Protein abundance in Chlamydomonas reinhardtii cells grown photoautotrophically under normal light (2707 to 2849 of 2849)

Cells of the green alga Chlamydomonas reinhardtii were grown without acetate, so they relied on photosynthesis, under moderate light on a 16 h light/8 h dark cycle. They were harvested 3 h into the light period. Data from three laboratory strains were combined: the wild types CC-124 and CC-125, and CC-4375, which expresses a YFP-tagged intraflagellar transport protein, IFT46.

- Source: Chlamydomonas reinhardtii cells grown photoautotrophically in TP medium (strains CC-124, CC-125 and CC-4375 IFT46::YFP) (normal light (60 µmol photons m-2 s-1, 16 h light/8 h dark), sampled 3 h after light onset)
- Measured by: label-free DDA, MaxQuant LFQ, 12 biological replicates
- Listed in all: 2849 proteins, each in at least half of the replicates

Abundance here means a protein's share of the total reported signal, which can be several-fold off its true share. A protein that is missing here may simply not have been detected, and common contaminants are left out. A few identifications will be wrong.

CHLRE_01g052200v5 ((1 of 1) PTHR13191 - RIBOSOMAL RNA PROCESSING PROTEIN 7-RELATED): 9.2 ppm; MTF1 (Methionyl-tRNA formyltransferase___(1 of 2) 2.1.2.9 - Methionyl-tRNA formyltransferase / transformylase): 9.2 ppm; CHLRE_05g230600v5 ((1 of 1) PTHR22870//PTHR22870:SF193 - REGULATOR OF CHROMOSOME CONDENSATION // SUBFAMILY NOT NAMED): 9.2 ppm; PAN2 (Ketopantoate hydroxymethyltransferase___(1 of 1) 2.1.2.11 - 3-methyl-2-oxobutanoate hydroxymethyltransferase / Ketopantoate hydroxymethyltransferase): 9.2 ppm; CHLRE_16g659600v5 ((1 of 1) K14834 - nucleolar complex protein 3 (NOC3)): 9.2 ppm; CHLREDRAFT_32523 (Acyl-lipid (7-3)-desaturase, chloroplastic): 9.2 ppm; CHLRE_06g283150v5 (//unknown protein//): 9.2 ppm; CGL65 (Conserved in the Green Lineage___(1 of 1) PF02576 - Putative ribosome maturation factor RimP (DUF150)): 9.2 ppm; EFG4 (Translation elongation factor Tu family protein___(1 of 1) K14416 - elongation factor 1 alpha-like protein (HBS1)): 9.1 ppm; YKT6 (Endosomal R-SNARE protein, Yky6-family (R.II)___(1 of 1) K08516 - synaptobrevin homolog YKT6 (YKT6)): 9.1 ppm; CHLRE_11g478950v5 ((1 of 2) K14567 - U3 small nucleolar RNA-associated protein 14 (UTP14)): 9.1 ppm; MCM2 (Minichromosome maintenance protein___(1 of 1) K02540 - DNA replication licensing factor MCM2 (MCM2)): 9.1 ppm; VTE3 (MPBQ/MSBQ methyltransferase, chloroplastic___(1 of 1) 2.1.1.295 - 2-methyl-6-phytyl-1,4-hydroquinone methyltransferase / MPBQ/MSBQ methyltransferase): 9 ppm; CGL26 (Conserved in the Green Lineage): 9 ppm; SSS1: 9 ppm; CHLRE_03g145647v5 (//unknown protein//): 9 ppm; CHLRE_09g412750v5 ((1 of 1) K06228 - fused (FU)): 9 ppm; CHLRE_10g418400v5 (Smr domain-containing protein): 8.9 ppm; CHLRE_06g255950v5 ((1 of 1) K14553 - U3 small nucleolar RNA-associated protein 18 (UTP18)): 8.9 ppm; CHLRE_12g543902v5 ((1 of 1) 2.7.1.16 - Ribulokinase / L-ribulokinase): 8.9 ppm; CHLRE_07g341100v5 (//unknown protein//): 8.9 ppm.
CHLRE_17g702800v5 (//unknown protein//): 8.8 ppm; OPR5 (OctotricoPeptide Repeat Protein___(1 of 85) PTHR21228 - FAST LEU-RICH DOMAIN-CONTAINING): 8.8 ppm; CHLRE_11g481900v5 ((1 of 1) K15559 - regulator of Ty1 transposition protein 103 (RTT103)): 8.8 ppm; CHLRE_03g159950v5 ((1 of 1) K14788 - ribosome biogenesis protein ENP2 (NOL10, ENP2)): 8.8 ppm; PRORP (Protein-only RNase P___(1 of 1) K18213 - proteinaceous RNase P (PRORP)): 8.8 ppm; CHLRE_17g700250v5 (//unknown protein//): 8.7 ppm; CHLRE_12g522050v5 ((1 of 1) PTHR11851//PTHR11851:SF140 - METALLOPROTEASE // SUBFAMILY NOT NAMED): 8.7 ppm; CHLRE_02g106300v5 ((1 of 1) PTHR12883 - ADIPOCYTE-SPECIFIC PROTEIN 4-RELATED): 8.7 ppm; HCP1 (Hybrid-cluster protein___(1 of 4) 1.7.99.1 - Hydroxylamine reductase / Hydroxylamine (acceptor) reductase): 8.7 ppm; RRP4 (RNA binding component of exosome complex___(1 of 1) K03679 - exosome complex component RRP4 (RRP4, EXOSC2)): 8.5 ppm; IPK1 (Inositol polyphosphate kinase___(1 of 2) 2.7.1.158 - Inositol-pentakisphosphate 2-kinase / IP5 2-kinase): 8.5 ppm; CHLRE_10g464050v5 (//unknown protein//): 8.4 ppm; NCP1 (NADPH--cytochrome P450 reductase-related protein___(1 of 1) 4.1.3.44 - tRNA 4-demethylwyosine synthase (AdoMet-dependent)): 8.3 ppm; FDX6 (Apoferredoxin, chloroplast precursor___(1 of 6) K02639 - ferredoxin (petF)): 8.3 ppm; CHLRE_11g467682v5 ((1 of 5) KOG2551 - Phospholipase/carboxyhydrolase): 8.3 ppm; CHLRE_17g712600v5 (//unknown protein//): 8.3 ppm; GOX4 (Glyoxal oxidase 4___(1 of 20) PTHR32208:SF21 - F10A5.18): 8.3 ppm; PF6 (Flagellar central pair-associated protein___(1 of 1) K19090 - CRISPR-associated protein Cas5t (cas5t)): 8.3 ppm; DNJ37 (DnaJ-like protein___(1 of 1) PTHR24078//PTHR24078:SF190 - DNAJ HOMOLOG SUBFAMILY C MEMBER // SUBFAMILY NOT NAMED): 8.2 ppm; CGL16 (Conserved in the Green Lineage___(1 of 1) PF07063 - Domain of unknown function (DUF1338) (DUF1338)): 8.2 ppm; CHLRE_06g302800v5 (Serine/threonine protein kinase___(1 of 4) K08867 - WNK lysine deficient protein kinase): 8.2 ppm.
CHLRE_08g383050v5 ((1 of 1) K13706 - abhydrolase domain-containing protein 14 (ABHD14)): 8.2 ppm; CHLRE_09g409200v5 (putative RNA-binding protein___(1 of 2) K13172 - serine/arginine repetitive matrix protein 2 (SRRM2, SRM300)): 8.2 ppm; SOUL2 (SOUL heme-binding protein___(1 of 9) PTHR11220 - HEME-BINDING PROTEIN-RELATED): 8.1 ppm; CHLRE_16g648000v5 (//unknown protein//): 8.1 ppm; EFG9 (Putative organellar translation elongation factor/peptide-chain release factor___(1 of 1) PTHR23115:SF69 - PEPTIDE CHAIN RELEASE FACTOR 3): 8.1 ppm; CHLRE_12g523750v5 (//unknown protein//): 8.1 ppm; PPR6 (PPR-Cyclin protein___(1 of 2) K17710 - pentatricopeptide repeat domain-containing protein 1 (PTCD1)): 8.1 ppm; CHLRE_02g078650v5 ((1 of 1) PTHR11014//PTHR11014:SF72 - PEPTIDASE M20 FAMILY MEMBER // SUBFAMILY NOT NAMED): 8 ppm; CHLRE_16g688526v5 ((1 of 1) PF00069//PF01846 - Protein kinase domain (Pkinase) // FF domain (FF)): 8 ppm; CHLRE_06g282900v5 ((1 of 1) K09288 - coiled-coil domain-containing protein 6 (CCDC6, PTC)): 8 ppm; CHLRE_02g116500v5 (Serine carboxypeptidase___(1 of 1) PTHR11802//PTHR11802:SF30 - SERINE PROTEASE FAMILY S10 SERINE CARBOXYPEPTIDASE // PROTEIN Y16B4A.2): 7.9 ppm; CHLRE_02g081100v5 ((1 of 2) PF02893 - GRAM domain (GRAM)): 7.9 ppm; CHLRE_03g204300v5 ((1 of 546) 2.7.11.1 - Non-specific serine/threonine protein kinase / Threonine-specific protein kinase): 7.9 ppm; CHLRE_03g180151v5 ((1 of 9) PTHR23315 - BETA CATENIN-RELATED ARMADILLO REPEAT-CONTAINING): 7.8 ppm; ACK1 (Acetate kinase___(1 of 2) 2.7.2.1 - Acetate kinase / AK): 7.7 ppm; CHLRE_02g095071v5 ((1 of 2) K01148 - poly(A)-specific ribonuclease (PARN)): 7.7 ppm; CHLRE_10g444400v5 ((1 of 2) K16458 - centrosomal protein CEP104 (CEP104)): 7.7 ppm; CHLRE_13g586200v5 (Uncharacterized protein): 7.7 ppm; RMR1 (Putative RNA 2-O ribose methyltransferase___(1 of 1) 2.1.1.185 - 23S rRNA (guanosine(2251)-2-O)-methyltransferase): 7.7 ppm; CHLRE_02g082450v5 (//unknown protein//): 7.6 ppm; AP2M2 (Mu2-Adaptin___(1 of 1) K11826 - AP-2 complex subunit mu-1 (AP2M1)): 7.6 ppm.
SYP2 (Endosomal Qa-SNARE protein, Syntaxin7/Syx7/Pep12/Syp2-family (Qa.III.b)___(1 of 1) PTHR19957:SF38 - T-SNARE DOMAIN-CONTAINING PROTEIN 1): 7.6 ppm; CHLRE_06g288850v5 (//unknown protein//): 7.5 ppm; AP4B4 (Beta4-Adaptin___(1 of 1) KOG1061 - Vesicle coat complex AP-1/AP-2/AP-4, beta subunit): 7.5 ppm; CHLRE_13g589167v5 (//unknown protein//): 7.5 ppm; APT1 (Acid phosphatase___(1 of 1) K01078 - acid phosphatase (E3.1.3.2)): 7.4 ppm; FDX4 (Apoferredoxin, chloroplast precursor___(1 of 6) K02639 - ferredoxin (petF)): 7.4 ppm; COA3 (phosphopantothenate-cysteine ligase___(1 of 1) 6.3.2.5 - Phosphopantothenate--cysteine ligase / Phosphopantothenoylcysteine synthetase): 7.4 ppm; VTE5 (Phosphatidate cytidylyltransferase___(1 of 1) K18678 - phytol kinase (VTE5)): 7.4 ppm; DHC6 (Axonemal Dynein Heavy Chain 6___(1 of 4) PTHR10676:SF242 - DYNEIN HEAVY CHAIN 3, AXONEMAL): 7.3 ppm; CHLRE_07g313164v5 ((1 of 2) K16296 - serine carboxypeptidase-like clade I): 7.3 ppm; HPAT4 (Hydroxyproline O-arabinosyl transferase 4): 7.3 ppm; CHLRE_10g457500v5 ((1 of 1) K07199 - 5-AMP-activated protein kinase, regulatory beta subunit (PRKAB)): 7.1 ppm; CHLRE_14g613850v5 ((1 of 1) K12585 - exosome complex exonuclease DIS3/RRP44 (DIS3, RRP44)): 7.1 ppm; CHLRE_01g016950v5 ((1 of 1) 2.5.1.59 - Protein geranylgeranyltransferase type I / Type I protein geranyl-geranyltransferase): 7.1 ppm; CGLD3 (conserved protein with DEAD/DEAH box helicase domain and proline rich domain___(1 of 1) PTHR24031:SF210 - DEAD-BOX ATP-DEPENDENT RNA HELICASE 22): 7 ppm; CHLRE_10g437100v5 (Protein HGH1 homolog): 7 ppm; CHLRE_03g171600v5 (Exopolyphosphatase___(1 of 2) K03787 - 5-nucleotidase (surE)): 7 ppm; ARL5 (ARF-like GTPase___(1 of 1) K07950 - ADP-ribosylation factor-like protein 5B (ARL5B)): 7 ppm; IFT121 (Intraflagellar Transport Protein 121___(1 of 1) PTHR16517//PTHR16517:SF1 - TUBBY-RELATED // WD REPEAT-CONTAINING PROTEIN 35): 7 ppm; CHLRE_07g350950v5 (//unknown protein//): 6.9 ppm; GOX6 (Glyoxal oxidase 6___(1 of 6) 1.1.3.9 - Galactose oxidase / Beta-galactose oxidase): 6.9 ppm.
CHLRE_16g676350v5 ((1 of 1) PTHR23073//PTHR23073:SF37 - 26S PROTEASE REGULATORY SUBUNIT // SUBFAMILY NOT NAMED): 6.8 ppm; CHLRE_08g383450v5 (FIST N domain protein___(1 of 3) PF08495 - FIST N domain (FIST)): 6.8 ppm; RAB20 (Small Rab-related GTPase___(1 of 3) K07910 - Ras-related protein Rab-18 (RAB18)): 6.8 ppm; COG1 (Component of oligomeric golgi complex___(1 of 1) PTHR31658:SF0 - CONSERVED OLIGOMERIC GOLGI COMPLEX SUBUNIT 1): 6.8 ppm; AP4E1 (Epsilon4-Adaptin___(1 of 1) K12400 - AP-4 complex subunit epsilon-1 (AP4E1)): 6.7 ppm; HTA42 (S-adenosyl-L-methionine-dependent methyltransferase___(1 of 1) 2.1.1.244 - Protein N-terminal methyltransferase): 6.7 ppm; COQ5A (Ubiquinone/menaquinone biosynthesis methyltransferase___(1 of 1) K06127 - 2-methoxy-6-polyprenyl-1,4-benzoquinol methylase (COQ5)): 6.7 ppm; TOG1 (Microtubule associated protein___(1 of 1) K16803 - cytoskeleton-associated protein 5 (CKAP5, XMAP215)): 6.7 ppm; CHLRE_04g221350v5 ((1 of 1) PTHR13138//PTHR13138:SF3 - PROTEIN LIN1 // CD2 ANTIGEN CYTOPLASMIC TAIL-BINDING PROTEIN 2): 6.7 ppm; ERJ1 (DnaJ-like protein, ER-targeted___(1 of 1) K09517 - DnaJ homolog subfamily B member 11 (DNAJB11)): 6.6 ppm; RAPTOR (Regulatory-associated protein of TOR___(1 of 1) K07204 - regulatory associated protein of mTOR (RAPTOR)): 6.5 ppm; CHLRE_11g480250v5 ((1 of 1) KOG4569 - Predicted lipase): 6.5 ppm; SBE1 (Starch Branching Enzyme___(1 of 3) 2.4.1.18 - 1,4-alpha-glucan branching enzyme / Glycogen branching enzyme): 6.3 ppm; HEL11 (DEAD/DEAH box family ATP dependent helicase___(1 of 2) K12598 - ATP-dependent RNA helicase DOB1 (MTR4, SKIV2L2)): 6.3 ppm; CHLRE_01g004000v5 ((1 of 1) PF08855 - Domain of unknown function (DUF1825) (DUF1825)): 6.3 ppm; Cre09.g394880.t1.1 ((1 of 1) K16810 - TBCC domain-containing protein 1 (TBCCD1)): 6.2 ppm; RFD2 (diaminohydroxyphosphoribosylaminopyrimidine deaminase___(1 of 1) PTHR11079//PTHR11079:SF76 - CYTOSINE DEAMINASE // SUBFAMILY NOT NAMED): 6.1 ppm; CHLRE_10g446900v5 ((1 of 1) K12862 - pleiotropic regulator 1 (PLRG1, PRL1, PRP46)): 6.1 ppm; CHLRE_09g401997v5 ((1 of 1) 1.1.1.60 - 2-hydroxy-3-oxopropionate reductase / Tartronate semialdehyde reductase): 6.1 ppm; CHLRE_05g240300v5 (//unknown protein//): 6 ppm; CHLRE_03g176400v5 ((1 of 104) 2.7.11.25 - Mitogen-activated protein kinase kinase kinase / MLTK): 6 ppm.
SQE1 (Squalene epoxidase___(1 of 1) 1.14.13.132 - Squalene monooxygenase / Squalene epoxidase): 5.9 ppm; PSBP5 (PsbP-like protein of thylakoid lumen___(1 of 1) PTHR31407//PTHR31407:SF16 - FAMILY NOT NAMED // PSBP DOMAIN-CONTAINING PROTEIN 7, CHLOROPLASTIC): 5.8 ppm; HSLU2 (Peptidase subunit of mitochondrial HslUV protease___(1 of 2) K03667 - ATP-dependent HslUV protease ATP-binding subunit HslU (hslU)): 5.8 ppm; CHLRE_03g145107v5 ((1 of 3) K10406 - kinesin family member C2/C3 (KIFC2_3)): 5.8 ppm; CHLRE_12g555200v5 ((1 of 1) PTHR21780:SF0 - TRANSMEMBRANE PROTEIN 209): 5.7 ppm; CHLRE_16g678437v5 ((1 of 2) K15747 - beta-ring hydroxylase (LUT5, CYP97A3)): 5.7 ppm; CHLRE_12g539750v5 ((1 of 1) PF09649 - Histone chaperone domain CHZ (CHZ)): 5.7 ppm; CHLRE_03g172600v5 (//unknown protein//): 5.6 ppm; CHLRE_07g326200v5 (//unknown protein//): 5.6 ppm; CHLRE_02g081176v5 ((1 of 12) PF00588 - SpoU rRNA Methylase family (SpoU_methylase)): 5.5 ppm; CHLRE_12g510550v5 ((1 of 2) PTHR12197//PTHR12197:SF145 - SET AND MYND DOMAIN CONTAINING // SET DOMAIN-CONTAINING PROTEIN): 5.4 ppm; CHLRE_03g205697v5 (Uncharacterized protein): 5.3 ppm; NCL11 (OctotricoPeptide Repeat Protein___(1 of 85) PTHR21228 - FAST LEU-RICH DOMAIN-CONTAINING): 5.2 ppm; CHLRE_12g500400v5 (//unknown protein//): 5.2 ppm; CHLRE_13g580550v5 (putative N-methyltransferase___(1 of 2) K11426 - SET and MYND domain-containing protein (SMYD)): 5.2 ppm; ALA2 (ATPase, aminophospholipid transporter___(1 of 3) K14802 - phospholipid-transporting ATPase): 5.1 ppm; CHLRE_26g756597v5 (//unknown protein//): 5.1 ppm; CHLRE_17g726700v5 ((1 of 1) KOG1175 - Acyl-CoA synthetase): 5 ppm; CHLRE_10g439600v5 ((1 of 1) PTHR11649:SF62 - PROTEIN SEY1 HOMOLOG): 4.9 ppm; CHLRE_06g254600v5 (//unknown protein//): 4.9 ppm; MPI1 (Mannose-6-phosphate isomerase, type I___(1 of 1) 5.3.1.8 - Mannose-6-phosphate isomerase / Phosphomannose isomerase): 4.8 ppm.
CHLRE_03g189605v5 ((1 of 1) K15176 - RNA polymerase-associated protein CTR9 (CTR9)): 4.8 ppm; CHLRE_02g088800v5 ((1 of 90) PF00076 - RNA recognition motif. (a.k.a. RRM, RBD, or RNP domain) (RRM_1)): 4.8 ppm; CHLRE_10g438200v5 ((1 of 38) PF13920 - Zinc finger, C3HC4 type (RING finger) (zf-C3HC4_3)): 4.8 ppm; CHLRE_08g377200v5 (SNF2-related DNA/RNA helicase___(1 of 1) K11643 - chromodomain-helicase-DNA-binding protein 4 (CHD4, MI2B)): 4.8 ppm; CHLRE_02g096400v5 ((1 of 1) K18164 - NADH dehydrogenase [ubiquinone] 1 alpha subcomplex assembly factor 7 (NDUFAF7)): 4.5 ppm; CUL2 (Ubiquitin ligase SCF complex subunit Cullin___(1 of 1) K10609 - cullin 4 (CUL4)): 4.4 ppm; RPH1 (3-5 Exoribonuclease PH component of the Exosome___(1 of 1) K11600 - exosome complex component RRP41 (RRP41, EXOSC4, SKI6)): 4.4 ppm; CHLRE_08g363300v5 ((1 of 1) 2.4.2.1//2.4.2.28 - Purine-nucleoside phosphorylase / PNPase // S-methyl-5-thioadenosine phosphorylase / MTAPase): 4.3 ppm; HEL62 (DEAD/DEAH box helicase___(1 of 1) K17679 - ATP-dependent RNA helicase MSS116, mitochondrial): 4.2 ppm; FAP171 (Flagellar Associated Protein 171___(1 of 546) 2.7.11.1 - Non-specific serine/threonine protein kinase / Threonine-specific protein kinase): 4 ppm; SE (predicted protein___(1 of 1) PTHR13165 - ARSENITE-RESISTANCE PROTEIN 2): 4 ppm; CHLRE_10g423800v5 ((1 of 1) K10885 - ATP-dependent DNA helicase 2 subunit 2 (XRCC5, KU80, G22P2)): 3.9 ppm; CHLRE_02g083550v5 ((1 of 1) PF01494//PF05834 - FAD binding domain (FAD_binding_3) // Lycopene cyclase protein (Lycopene_cycl)): 3.9 ppm; HDA10 (Histone deacetylase___(1 of 1) PTHR10625//PTHR10625:SF119 - HISTONE DEACETYLASE // SUBFAMILY NOT NAMED): 3.8 ppm; CPL4 (hypothetical protein___(1 of 1) K17408 - small subunit ribosomal protein S29 (DAP3, MRPS29)): 3.7 ppm; CHLRE_01g016570v5 ((1 of 1) PTHR24361//PTHR24361:SF129 - MITOGEN-ACTIVATED KINASE KINASE KINASE // MITOGEN-ACTIVATED PROTEIN KINASE KINASE KINASE 19): 3.5 ppm; CHLRE_12g512400v5 ((1 of 1) PTHR30224//PTHR30224:SF3 - ELECTRON TRANSPORT PROTEIN // SUBFAMILY NOT NAMED): 3.3 ppm.